# LMNTD2 – Lamin tail domain-containing protein 2, Homo sapiens

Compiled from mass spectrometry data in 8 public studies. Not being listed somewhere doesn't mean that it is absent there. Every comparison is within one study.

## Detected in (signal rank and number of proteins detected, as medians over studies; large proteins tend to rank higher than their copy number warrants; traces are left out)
- sperm [rank 1600 of 4000 (5 studies, 1500 to 2600)]
- iPSC-derived cardiomyocytes [rank 3900 of 6100 (2 studies, 3900 to 4000)]

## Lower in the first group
- day 60 vs day 5 of maturation, wild type, in human iPSC-derived cardiomyocytes: 8.9x (n=3)
- day 60 vs day 5 of maturation, cTnC D65A mutant, in human iPSC-derived cardiomyocytes: 3.5x (n=3)
- tamoxifen-resistant (TAMR) vs parental, both serum-starved and unstimulated, in human MCF7 breast cancer cells: 3.1x (n=3)